At1g23220 – Dynein light chain type 1 family protein in Arabidopsis thaliana

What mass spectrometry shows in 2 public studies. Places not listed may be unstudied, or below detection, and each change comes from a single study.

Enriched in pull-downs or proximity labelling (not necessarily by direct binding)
TurboID-YFP-LTI6b pull-down vs no-bait background control, in Col-0 — streptavidin pull-downs from 5-day-old Arabidopsis thaliana whole seedlings — quantified only in Col-0 LTI6b bait (n=3)
TurboID-YFP-LTI6b pull-down vs untagged Col-0 background — streptavidin pull-downs from biotin-treated Col-0 seedlings expressing TurboID-YFP-LTI6b vs streptavidin pull-downs from biotin-treated Col-0 seedlings without TurboID construct — quantified only in LTI6b in Col-0 (n=3)
TurboID-YFP-LTI6b pull-down vs untagged rhm1-1 background — streptavidin pull-downs from biotin-treated rhm1-1 mutant seedlings expressing TurboID-YFP-LTI6b vs streptavidin pull-downs from biotin-treated rhm1-1 mutant seedlings without TurboID construct — quantified only in LTI6b in rhm1-1 (n=3)
TurboID-ROP6 pull-down vs TurboID-YFP alone, both IAA-treated — streptavidin pull-downs from 7-day-old Arabidopsis thaliana seedlings expressing TurboID-Venus-ROP6 vs streptavidin pull-downs from 7-day-old Arabidopsis thaliana seedlings expressing TurboID-YFP — quantified only in ROP6 IAA (n=3)